pals-37 (Protein containing ALS2cr12 (ALS2CR12) domain) in Caenorhabditis elegans

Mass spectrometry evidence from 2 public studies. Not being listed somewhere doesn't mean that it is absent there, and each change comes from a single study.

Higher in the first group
• day 6 vs day 0, wild type [insoluble protein aggregates from Caenorhabditis elegans]: quantified only in wt D6 (n=3)
• day 5 vs day 1 of adulthood, wild type [whole adult C. elegans worms]: 10× (n=4)
• day 15 vs day 1 of adulthood, wild type [whole adult C. elegans worms]: 5.7× (n=4)